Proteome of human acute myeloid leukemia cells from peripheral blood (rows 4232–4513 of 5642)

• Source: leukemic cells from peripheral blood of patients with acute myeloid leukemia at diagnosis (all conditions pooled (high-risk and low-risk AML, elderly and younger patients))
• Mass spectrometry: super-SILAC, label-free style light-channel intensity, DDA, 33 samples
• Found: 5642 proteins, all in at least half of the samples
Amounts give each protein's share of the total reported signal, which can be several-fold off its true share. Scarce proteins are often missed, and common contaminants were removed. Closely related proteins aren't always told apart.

4232. Integrator complex subunit 15 (INTS15) [Q96N11]  4.9 ppm
4233. N(6)-adenosine-methyltransferase non-catalytic subunit METTL14 (METTL14) [Q9HCE5]  4.9 ppm
4234. E3 ubiquitin-protein ligase RNF114 (RNF114) [Q9Y508]  4.9 ppm
4235. RAD50-interacting protein 1 (RINT1) [Q6NUQ1]  4.9 ppm
4236. Endoplasmic reticulum mannosyl-oligosaccharide 1,2-alpha-mannosidase (MAN1B1) [Q9UKM7]  4.9 ppm
4237. Solute carrier family 12 member 9 (SLC12A9) [Q9BXP2]  4.9 ppm
4238. DNA-directed RNA polymerase III subunit RPC3 (POLR3C) [Q9BUI4]  4.8 ppm
4239. Fibromodulin (FMOD) [Q06828]  4.8 ppm
4240. Small VCP/p97-interacting protein (SVIP) [Q8NHG7]  4.8 ppm
4241. Guanosine-3',5'-bis(diphosphate) 3'-pyrophosphohydrolase MESH1 (HDDC3) [Q8N4P3]  4.8 ppm
4242. Conserved oligomeric Golgi complex subunit 3 (COG3) [Q96JB2]  4.8 ppm
4243. Trafficking protein particle complex subunit 13 (TRAPPC13) [A5PLN9]  4.8 ppm
4244. Large ribosomal subunit protein bL34m (MRPL34) [Q9BQ48]  4.8 ppm
4245. THAP domain-containing protein 11 (THAP11) [Q96EK4]  4.8 ppm
4246. Caspase-7 (CASP7) [P55210]  4.8 ppm
4247. C-myc promoter-binding protein (DENND4A) [Q7Z401]  4.8 ppm
4248. Raftlin (RFTN1) [Q14699]  4.8 ppm
4249. Oxysterol-binding protein-related protein 1 (OSBPL1A) [Q9BXW6]  4.7 ppm
4250. Glycerol-3-phosphate acyltransferase 3 (GPAT3) [Q53EU6]  4.7 ppm
4251. PRA1 family protein 2 (PRAF2) [O60831]  4.7 ppm
4252. Polycomb complex protein BMI-1 (BMI1) [P35226]  4.7 ppm
4253. HLA class II histocompatibility antigen, DM beta chain (HLA-DMB) [P28068]  4.7 ppm
4254. Ubiquitin-associated protein 2 (UBAP2) [Q5T6F2]  4.7 ppm
4255. Protein AAR2 homolog (AAR2) [Q9Y312]  4.7 ppm
4256. Heat shock 70 kDa protein 4L (HSPA4L) [O95757]  4.7 ppm
4257. Rap1 GTPase-activating protein 2 (RAP1GAP2) [Q684P5]  4.7 ppm
4258. Proteasome activator complex subunit 4 (PSME4) [Q14997]  4.7 ppm
4259. F-box/LRR-repeat protein 20 (FBXL20) [Q96IG2]  4.7 ppm
4260. Receptor-type tyrosine-protein kinase FLT3 (FLT3) [P36888]  4.7 ppm
4261. NEDD4-like E3 ubiquitin-protein ligase WWP2 (WWP2) [O00308]  4.7 ppm
4262. Septin-5 (SEPTIN5) [Q99719]  4.7 ppm
4263. Syntaxin-16 (STX16) [O14662]  4.7 ppm
4264. Phosphatidate cytidylyltransferase, mitochondrial (TAMM41) [Q96BW9]  4.7 ppm
4265. Creatine kinase B-type (CKB) [P12277]  4.7 ppm
4266. Cytosolic carboxypeptidase 1 (AGTPBP1) [Q9UPW5]  4.6 ppm
4267. Protein arginine N-methyltransferase 3 (PRMT3) [O60678]  4.6 ppm
4268. Ubiquitin carboxyl-terminal hydrolase 8 (USP8) [P40818]  4.6 ppm
4269. E3 ubiquitin-protein ligase CHIP (STUB1) [Q9UNE7]  4.6 ppm
4270. Protein phosphatase inhibitor 2 (PPP1R2/PPP1R2B) [P41236]  4.6 ppm
4271. Guanidinoacetate N-methyltransferase (GAMT) [Q14353]  4.6 ppm
4272. Small ribosomal subunit protein uS14m (MRPS14) [O60783]  4.6 ppm
4273. Protein phosphatase Slingshot homolog 3 (SSH3) [Q8TE77]  4.6 ppm
4274. rRNA methyltransferase 3, mitochondrial (MRM3) [Q9HC36]  4.6 ppm
4275. ORM1-like protein 3 (ORMDL3) [Q8N138]  4.6 ppm
4276. Dual specificity mitogen-activated protein kinase kinase 4 (MAP2K4) [P45985]  4.6 ppm
4277. Methyltransferase-like 26 (METTL26) [Q96S19]  4.6 ppm
4278. Outer dense fiber protein 2 (ODF2) [Q5BJF6]  4.6 ppm
4279. Sex comb on midleg-like protein 2 (SCML2) [Q9UQR0]  4.6 ppm
4280. Splicing regulator SDE2 (SDE2) [Q6IQ49]  4.6 ppm
4281. AT-rich interactive domain-containing protein 3A (ARID3A) [Q99856]  4.6 ppm
4282. Protein tyrosine phosphatase receptor type C-associated protein (PTPRCAP) [Q14761]  4.6 ppm
4283. Ribonuclease P protein subunit p38 (RPP38) [P78345]  4.6 ppm
4284. Proteasome assembly chaperone 3 (PSMG3) [Q9BT73]  4.5 ppm
4285. Inactive hydroxysteroid dehydrogenase-like protein 1 (HSDL1) [Q3SXM5]  4.5 ppm
4286. Transcription initiation factor IIA subunit 1 (GTF2A1) [P52655]  4.5 ppm
4287. COMM domain-containing protein 6 (COMMD6) [Q7Z4G1]  4.5 ppm
4288. Protein argonaute-4 (AGO4) [Q9HCK5]  4.5 ppm
4289. RNA-binding region-containing protein 3 (RNPC3) [Q96LT9]  4.5 ppm
4290. WD repeat-containing protein 89 (WDR89) [Q96FK6]  4.5 ppm
4291. UV radiation resistance-associated gene protein (UVRAG) [Q9P2Y5]  4.5 ppm
4292. Protein-glutamine gamma-glutamyltransferase 2 (TGM2) [P21980]  4.5 ppm
4293. Peregrin (BRPF1) [P55201]  4.5 ppm
4294. U3 small nucleolar RNA-associated protein 25 homolog (UTP25) [Q68CQ4]  4.5 ppm
4295. Coiled-coil domain-containing protein 90B, mitochondrial (CCDC90B) [Q9GZT6]  4.5 ppm
4296. Low affinity immunoglobulin gamma Fc region receptor III-A (FCGR3A) [P08637]  4.5 ppm
4297. Vesicle transport protein USE1 (USE1) [Q9NZ43]  4.5 ppm
4298. Ankyrin repeat domain-containing protein 17 (ANKRD17) [O75179]  4.5 ppm
4299. Pericentrin (PCNT) [O95613]  4.5 ppm
4300. Eukaryotic translation initiation factor 1A, Y-chromosomal (EIF1AY) [O14602]  4.5 ppm
4301. Coiled-coil-helix-coiled-coil-helix domain-containing protein 7 (CHCHD7) [Q9BUK0]  4.5 ppm
4302. Protein FAM3C (FAM3C) [Q92520]  4.5 ppm
4303. Zinc finger CCCH domain-containing protein 13 (ZC3H13) [Q5T200]  4.5 ppm
4304. Cytosolic endo-beta-N-acetylglucosaminidase (ENGASE) [Q8NFI3]  4.5 ppm
4305. Protein mono-ADP-ribosyltransferase PARP10 (PARP10) [Q53GL7]  4.5 ppm
4306. Immunity-related GTPase family Q protein (IRGQ) [Q8WZA9]  4.5 ppm
4307. AT-rich interactive domain-containing protein 4B (ARID4B) [Q4LE39]  4.5 ppm
4308. Zinc finger CCCH-type antiviral protein 1-like (ZC3HAV1L) [Q96H79]  4.4 ppm
4309. Granzyme A (GZMA) [P12544]  4.4 ppm
4310. Tryptophan--tRNA ligase, mitochondrial (WARS2) [Q9UGM6]  4.4 ppm
4311. Sepiapterin reductase (SPR) [P35270]  4.4 ppm
4312. Prolyl 3-hydroxylase OGFOD1 (OGFOD1) [Q8N543]  4.4 ppm
4313. F-BAR domain only protein 1 (FCHO1) [O14526]  4.4 ppm
4314. Calcium-transporting ATPase type 2C member 1 (ATP2C1) [P98194]  4.4 ppm
4315. Proline-rich protein PRCC (PRCC) [Q92733]  4.4 ppm
4316. 1-acyl-sn-glycerol-3-phosphate acyltransferase beta (AGPAT2) [O15120]  4.4 ppm
4317. Bifunctional UDP-N-acetylglucosamine 2-epimerase/N-acetylmannosamine kinase (GNE) [Q9Y223]  4.4 ppm
4318. Rho GTPase-activating protein 18 (ARHGAP18) [Q8N392]  4.4 ppm
4319. E3 ubiquitin-protein ligase TRIM38 (TRIM38) [O00635]  4.4 ppm
4320. Protein YIPF5 (YIPF5) [Q969M3]  4.4 ppm
4321. Derlin-2 (DERL2) [Q9GZP9]  4.4 ppm
4322. Thiopurine S-methyltransferase (TPMT) [P51580]  4.4 ppm
4323. Major centromere autoantigen B (CENPB) [P07199]  4.4 ppm
4324. Neurochondrin (NCDN) [Q9UBB6]  4.4 ppm
4325. Endonuclease domain-containing 1 protein (ENDOD1) [O94919]  4.4 ppm
4326. Receptor-interacting serine/threonine-protein kinase 1 (RIPK1) [Q13546]  4.4 ppm
4327. DNA helicase MCM8 (MCM8) [Q9UJA3]  4.4 ppm
4328. Iron-sulfur cluster assembly 2 homolog, mitochondrial (ISCA2) [Q86U28]  4.4 ppm
4329. Probable helicase senataxin (SETX) [Q7Z333]  4.4 ppm
4330. Nondiscriminating glutamyl-tRNA synthetase EARS2, mitochondrial (EARS2) [Q5JPH6]  4.3 ppm
4331. Zinc finger CCHC domain-containing protein 10 (ZCCHC10) [Q8TBK6]  4.3 ppm
4332. Threonylcarbamoyladenosine tRNA methylthiotransferase (CDKAL1) [Q5VV42]  4.3 ppm
4333. Leucine-rich repeat-containing protein 41 (LRRC41) [Q15345]  4.3 ppm
4334. A-kinase anchor protein 17A (AKAP17A) [Q02040]  4.3 ppm
4335. Syntaxin-6 (STX6) [O43752]  4.3 ppm
4336. Glutathione peroxidase 7 (GPX7) [Q96SL4]  4.3 ppm
4337. Semaphorin-4A (SEMA4A) [Q9H3S1]  4.3 ppm
4338. Putative RNA-binding protein 15B (RBM15B) [Q8NDT2]  4.3 ppm
4339. UDP-N-acetylglucosamine--dolichyl-phosphate N-acetylglucosaminephosphotransferase (DPAGT1) [Q9H3H5]  4.3 ppm
4340. Histone PARylation factor 1 (HPF1) [Q9NWY4]  4.3 ppm
4341. Guanine nucleotide-binding protein-like 3-like protein (GNL3L) [Q9NVN8]  4.3 ppm
4342. Mitochondrial potassium channel (CCDC51) [Q96ER9]  4.3 ppm
4343. Chondroitin sulfate glucuronyltransferase (CHPF2) [Q9P2E5]  4.3 ppm
4344. Plakophilin-1 (PKP1) [Q13835]  4.3 ppm
4345. Multidrug resistance-associated protein 1 (ABCC1) [P33527]  4.3 ppm
4346. Protein S100-B (S100B) [P04271]  4.3 ppm
4347. 5-formyltetrahydrofolate cyclo-ligase (MTHFS) [P49914]  4.3 ppm
4348. WD repeat-containing protein 7 (WDR7) [Q9Y4E6]  4.3 ppm
4349. PALM2-AKAP2 fusion protein (PALM2AKAP2) [Q9Y2D5]  4.3 ppm
4350. STARD3 N-terminal-like protein (STARD3NL) [O95772]  4.2 ppm
4351. Integrin alpha-6 (ITGA6) [P23229]  4.2 ppm
4352. Mitochondrial import inner membrane translocase subunit Tim23 (TIMM23/TIMM23B) [O14925]  4.2 ppm
4353. 1-phosphatidylinositol 4,5-bisphosphate phosphodiesterase beta-3 (PLCB3) [Q01970]  4.2 ppm
4354. tRNA (34-2'-O)-methyltransferase regulator WDR6 (WDR6) [Q9NNW5]  4.2 ppm
4355. Transmembrane protein 192 (TMEM192) [Q8IY95]  4.2 ppm
4356. Phosphatidylglycerophosphatase and protein-tyrosine phosphatase 1 (PTPMT1) [Q8WUK0]  4.2 ppm
4357. Thyroid receptor-interacting protein 6 (TRIP6) [Q15654]  4.2 ppm
4358. Transcription termination factor 3, mitochondrial (MTERF3) [Q96E29]  4.2 ppm
4359. 40-kDa huntingtin-associated protein (F8A1) [P23610]  4.2 ppm
4360. Endoribonuclease Dicer (DICER1) [Q9UPY3]  4.2 ppm
4361. Elongin-A (ELOA) [Q14241]  4.2 ppm
4362. Adapter molecule crk (CRK) [P46108]  4.2 ppm
4363. Geranylgeranyl transferase type-2 subunit beta (RABGGTB) [P53611]  4.2 ppm
4364. Ubiquitin-conjugating enzyme E2 R2 (UBE2R2) [Q712K3]  4.2 ppm
4365. Platelet glycoprotein V (GP5) [P40197]  4.1 ppm
4366. HCLS1-associated protein X-1 (HAX1) [O00165]  4.1 ppm
4367. Sperm-associated antigen 7 (SPAG7) [O75391]  4.1 ppm
4368. Inhibitor of nuclear factor kappa-B kinase subunit alpha (CHUK) [O15111]  4.1 ppm
4369. Golgi phosphoprotein 3-like (GOLPH3L) [Q9H4A5]  4.1 ppm
4370. Zinc finger CCCH-type with G patch domain-containing protein (ZGPAT) [Q8N5A5]  4.1 ppm
4371. Mannosyl-oligosaccharide 1,2-alpha-mannosidase IB (MAN1A2) [O60476]  4.1 ppm
4372. Breast cancer metastasis-suppressor 1 (BRMS1) [Q9HCU9]  4.1 ppm
4373. Serine/threonine-protein kinase 38-like (STK38L) [Q9Y2H1]  4.1 ppm
4374. Acyl-CoA (8-3)-desaturase (FADS1) [O60427]  4.1 ppm
4375. Protein MMS22-like (MMS22L) [Q6ZRQ5]  4.1 ppm
4376. 3'-5' exoribonuclease 1 (ERI1) [Q8IV48]  4.1 ppm
4377. Pterin-4-alpha-carbinolamine dehydratase (PCBD1) [P61457]  4.1 ppm
4378. Pyrroline-5-carboxylate reductase 3 (PYCR3) [Q53H96]  4.1 ppm
4379. Zinc finger protein 740 (ZNF740) [Q8NDX6]  4.1 ppm
4380. CD151 antigen (CD151) [P48509]  4.1 ppm
4381. DnaJ homolog subfamily B member 6 (DNAJB6) [O75190]  4.1 ppm
4382. Insulin-like growth factor 2 mRNA-binding protein 1 (IGF2BP1) [Q9NZI8]  4.1 ppm
4383. GPALPP motifs-containing protein 1 (GPALPP1) [Q8IXQ4]  4.1 ppm
4384. Centrosomal protein of 126 kDa (CEP126) [Q9P2H0]  4.1 ppm
4385. Kinetochore-associated protein NSL1 homolog (NSL1) [Q96IY1]  4 ppm
4386. Queuine tRNA-ribosyltransferase accessory subunit 2 (QTRT2) [Q9H974]  4 ppm
4387. Tetratricopeptide repeat protein 27 (TTC27) [Q6P3X3]  4 ppm
4388. Acyl-CoA dehydrogenase family member 10 (ACAD10) [Q6JQN1]  4 ppm
4389. ATPase MORC2 (MORC2) [Q9Y6X9]  4 ppm
4390. ATPase family gene 2 protein homolog A (AFG2A) [Q8NB90]  4 ppm
4391. FAST kinase domain-containing protein 2, mitochondrial (FASTKD2) [Q9NYY8]  4 ppm
4392. Nuclear transcription factor Y subunit beta (NFYB) [P25208]  4 ppm
4393. Terminal uridylyltransferase 7 (TUT7) [Q5VYS8]  4 ppm
4394. Sedoheptulokinase (SHPK) [Q9UHJ6]  4 ppm
4395. DNA polymerase alpha catalytic subunit (POLA1) [P09884]  4 ppm
4396. Rab proteins geranylgeranyltransferase component A 2 (CHML) [P26374]  4 ppm
4397. E3 ubiquitin-protein ligase RNF113A (RNF113A) [O15541]  4 ppm
4398. Protein FAM32A (FAM32A) [Q9Y421]  4 ppm
4399. Ras-related protein Rab-39A (RAB39A) [Q14964]  4 ppm
4400. Glutaminyl-peptide cyclotransferase-like protein (QPCTL) [Q9NXS2]  4 ppm
4401. Rab GTPase-activating protein 1-like (RABGAP1L) [Q5R372]  4 ppm
4402. Nucleolar MIF4G domain-containing protein 1 (NOM1) [Q5C9Z4]  4 ppm
4403. Membralin (TMEM259) [Q4ZIN3]  4 ppm
4404. Histone-lysine N-methyltransferase NSD2 (NSD2) [O96028]  4 ppm
4405. Insulin-like growth factor-binding protein 7 (IGFBP7) [Q16270]  4 ppm
4406. Protein FAM76B (FAM76B) [Q5HYJ3]  4 ppm
4407. rRNA-processing protein FCF1 homolog (FCF1) [Q9Y324]  4 ppm
4408. Interleukin-1 receptor-associated kinase 4 (IRAK4) [Q9NWZ3]  4 ppm
4409. Myeloid leukemia factor 2 (MLF2) [Q15773]  4 ppm
4410. Transmembrane protein 35B (TMEM35B) [Q8NCS4]  3.9 ppm
4411. Phosphatidylinositol 4,5-bisphosphate 3-kinase catalytic subunit gamma isoform (PIK3CG) [P48736]  3.9 ppm
4412. Bromodomain adjacent to zinc finger domain protein 2A (BAZ2A) [Q9UIF9]  3.9 ppm
4413. DNA-binding protein RFX5 (RFX5) [P48382]  3.9 ppm
4414. Oxysterol-binding protein-related protein 11 (OSBPL11) [Q9BXB4]  3.9 ppm
4415. Oxysterol-binding protein-related protein 5 (OSBPL5) [Q9H0X9]  3.9 ppm
4416. Zinc finger CCCH domain-containing protein 7A (ZC3H7A) [Q8IWR0]  3.9 ppm
4417. Stromal cell-derived factor 2 (SDF2) [Q99470]  3.9 ppm
4418. Bromodomain-containing protein 1 (BRD1) [O95696]  3.9 ppm
4419. Multiple C2 and transmembrane domain-containing protein 2 (MCTP2) [Q6DN12]  3.9 ppm
4420. TSC22 domain family protein 4 (TSC22D4) [Q9Y3Q8]  3.9 ppm
4421. HLA class I histocompatibility antigen, alpha chain G (HLA-G) [P17693]  3.9 ppm
4422. T-cell surface glycoprotein CD4 (CD4) [P01730]  3.9 ppm
4423. DNA-directed RNA polymerase III subunit RPC4 (POLR3D) [P05423]  3.9 ppm
4424. E3 ubiquitin-protein ligase KCMF1 (KCMF1) [Q9P0J7]  3.9 ppm
4425. Vacuolar protein sorting-associated protein 37B (VPS37B) [Q9H9H4]  3.9 ppm
4426. Tudor domain-containing protein 7 (TDRD7) [Q8NHU6]  3.9 ppm
4427. Histone-lysine N-methyltransferase SETDB1 (SETDB1) [Q15047]  3.9 ppm
4428. Kelch-like ECH-associated protein 1 (KEAP1) [Q14145]  3.9 ppm
4429. Mitochondrial fission regulator 1-like (MTFR1L) [Q9H019]  3.9 ppm
4430. BRISC and BRCA1-A complex member 1 (BABAM1) [Q9NWV8]  3.9 ppm
4431. Mannosyl-oligosaccharide 1,2-alpha-mannosidase IA (MAN1A1) [P33908]  3.9 ppm
4432. Centriolin (CNTRL) [Q7Z7A1]  3.9 ppm
4433. Docking protein 1 (DOK1) [Q99704]  3.9 ppm
4434. Zinc finger protein 30 (ZNF30) [P17039]  3.9 ppm
4435. Adhesion G protein-coupled receptor E2 (ADGRE2) [Q9UHX3]  3.9 ppm
4436. Calcium uniporter regulatory subunit MCUb, mitochondrial (MCUB) [Q9NWR8]  3.9 ppm
4437. RNA N(6)-adenosine-methyltransferase METTL16 (METTL16) [Q86W50]  3.9 ppm
4438. E3 ubiquitin-protein ligase synoviolin (SYVN1) [Q86TM6]  3.9 ppm
4439. RWD domain-containing protein 1 (RWDD1) [Q9H446]  3.9 ppm
4440. Protein Njmu-R1 (C17orf75) [Q9HAS0]  3.9 ppm
4441. Signal-regulatory protein beta-1 (SIRPB1) [O00241]  3.9 ppm
4442. RNA-binding protein NOB1 (NOB1) [Q9ULX3]  3.8 ppm
4443. Serine/threonine-protein phosphatase 2A 56 kDa regulatory subunit gamma isoform (PPP2R5C) [Q13362]  3.8 ppm
4444. Deoxyhypusine hydroxylase (DOHH) [Q9BU89]  3.8 ppm
4445. Sortilin (SORT1) [Q99523]  3.8 ppm
4446. Carboxypeptidase Q (CPQ) [Q9Y646]  3.8 ppm
4447. Rab GTPase-binding effector protein 2 (RABEP2) [Q9H5N1]  3.8 ppm
4448. E3 ubiquitin-protein ligase makorin-2 (MKRN2) [Q9H000]  3.8 ppm
4449. MRG/MORF4L-binding protein (MRGBP) [Q9NV56]  3.8 ppm
4450. Histone-lysine N-methyltransferase EZH2 (EZH2) [Q15910]  3.8 ppm
4451. Conserved oligomeric Golgi complex subunit 5 (COG5) [Q9UP83]  3.8 ppm
4452. Adrenodoxin, mitochondrial (FDX1) [P10109]  3.8 ppm
4453. Alpha-N-acetylglucosaminidase (NAGLU) [P54802]  3.8 ppm
4454. STING ER exit protein (STEEP1) [Q9H5V9]  3.8 ppm
4455. Smad nuclear-interacting protein 1 (SNIP1) [Q8TAD8]  3.8 ppm
4456. Dual specificity protein phosphatase 12 (DUSP12) [Q9UNI6]  3.8 ppm
4457. Rho GTPase-activating protein 27 (ARHGAP27) [Q6ZUM4]  3.8 ppm
4458. Four and a half LIM domains protein 3 (FHL3) [Q13643]  3.8 ppm
4459. Tumor protein p53-inducible protein 11 (TP53I11) [O14683]  3.8 ppm
4460. Phosphatidylinositol 5-phosphate 4-kinase type-2 gamma (PIP4K2C) [Q8TBX8]  3.8 ppm
4461. Mitochondrial outer membrane protein SLC25A46 (SLC25A46) [Q96AG3]  3.8 ppm
4462. Ataxin-3 (ATXN3) [P54252]  3.8 ppm
4463. Diphosphoinositol polyphosphate phosphohydrolase 2 (NUDT4) [Q9NZJ9]  3.8 ppm
4464. Vacuolar protein sorting-associated protein 53 homolog (VPS53) [Q5VIR6]  3.8 ppm
4465. Phosphatidylinositol-3,5-bisphosphate 3-phosphatase MTMR6 (MTMR6) [Q9Y217]  3.8 ppm
4466. tRNA (guanosine(18)-2'-O)-methyltransferase TARBP1 (TARBP1) [Q13395]  3.8 ppm
4467. NTF2-related export protein 1 (NXT1) [Q9UKK6]  3.8 ppm
4468. ATP-dependent (S)-NAD(P)H-hydrate dehydratase (NAXD) [Q8IW45]  3.8 ppm
4469. Pterin-4-alpha-carbinolamine dehydratase 2 (PCBD2) [Q9H0N5]  3.7 ppm
4470. Secernin-2 (SCRN2) [Q96FV2]  3.7 ppm
4471. Small ribosomal subunit protein mS25 (MRPS25) [P82663]  3.7 ppm
4472. Dynein light chain Tctex-type 3 (DYNLT3) [P51808]  3.7 ppm
4473. Eukaryotic translation initiation factor 2D (EIF2D) [P41214]  3.7 ppm
4474. ADP-ribosylation factor-binding protein GGA1 (GGA1) [Q9UJY5]  3.7 ppm
4475. Protein PAT1 homolog 1 (PATL1) [Q86TB9]  3.7 ppm
4476. Transmembrane protein 201 (TMEM201) [Q5SNT2]  3.7 ppm
4477. 45 kDa calcium-binding protein (SDF4) [Q9BRK5]  3.7 ppm
4478. Caspase recruitment domain-containing protein 8 (CARD8) [Q9Y2G2]  3.7 ppm
4479. RILP-like protein 2 (RILPL2) [Q969X0]  3.7 ppm
4480. Vacuolar protein sorting-associated protein 52 homolog (VPS52) [Q8N1B4]  3.7 ppm
4481. WD repeat-containing protein 48 (WDR48) [Q8TAF3]  3.7 ppm
4482. E3 ubiquitin-protein ligase RNF31 (RNF31) [Q96EP0]  3.7 ppm
4483. Glutathione hydrolase 1 proenzyme (GGT1/GGT2P/GGT3P) [P19440]  3.7 ppm
4484. Inositol polyphosphate 5-phosphatase K (INPP5K) [Q9BT40]  3.7 ppm
4485. Inositol polyphosphate 1-phosphatase (INPP1) [P49441]  3.7 ppm
4486. Lambda-crystallin homolog (CRYL1) [Q9Y2S2]  3.7 ppm
4487. Dynactin subunit 6 (DCTN6) [O00399]  3.7 ppm
4488. Multiple inositol polyphosphate phosphatase 1 (MINPP1) [Q9UNW1]  3.7 ppm
4489. Protein Hikeshi (HIKESHI) [Q53FT3]  3.7 ppm
4490. Diacylglycerol O-acyltransferase 1 (DGAT1) [O75907]  3.7 ppm
4491. Protein MON2 homolog (MON2) [Q7Z3U7]  3.7 ppm
4492. Spectrin beta chain, non-erythrocytic 2 (SPTBN2) [O15020]  3.7 ppm
4493. NHS-like protein 2 (NHSL2) [Q5HYW2]  3.7 ppm
4494. Mitochondrial import inner membrane translocase subunit Tim10 B (TIMM10B) [Q9Y5J6]  3.7 ppm
4495. Transcription initiation factor TFIID subunit 1 (TAF1) [P21675]  3.7 ppm
4496. Protein furry homolog (FRY) [Q5TBA9]  3.7 ppm
4497. Aprataxin (APTX) [Q7Z2E3]  3.7 ppm
4498. Peroxisomal membrane protein PEX16 (PEX16) [Q9Y5Y5]  3.7 ppm
4499. LIM domain-containing protein 1 (LIMD1) [Q9UGP4]  3.6 ppm
4500. Specifically androgen-regulated gene protein (SARG) [Q9BW04]  3.6 ppm
4501. Chromodomain Y-like protein (CDYL) [Q9Y232]  3.6 ppm
4502. N-terminal Xaa-Pro-Lys N-methyltransferase 1 (NTMT1) [Q9BV86]  3.6 ppm
4503. Non-structural maintenance of chromosomes element 4 homolog A (NSMCE4A) [Q9NXX6]  3.6 ppm
4504. Esterase OVCA2 (OVCA2) [Q8WZ82]  3.6 ppm
4505. Low affinity immunoglobulin gamma Fc region receptor II-c (FCGR2C) [P31995]  3.6 ppm
4506. Protein MIS12 homolog (MIS12) [Q9H081]  3.6 ppm
4507. KIF-binding protein (KIFBP) [Q96EK5]  3.6 ppm
4508. Ubiquitin-conjugating enzyme E2 D1 (UBE2D1/UBE2D4) [P51668]  3.6 ppm
4509. Ubiquitin-conjugating enzyme E2 H (UBE2H) [P62256]  3.6 ppm
4510. Solute carrier family 12 member 6 (SLC12A6) [Q9UHW9]  3.6 ppm
4511. Ribosome quality control complex subunit TCF25 (TCF25) [Q9BQ70]  3.6 ppm
4512. FAST kinase domain-containing protein 1, mitochondrial (FASTKD1) [Q53R41]  3.6 ppm
4513. Methylmalonyl-CoA epimerase, mitochondrial (MCEE) [Q96PE7]  3.6 ppm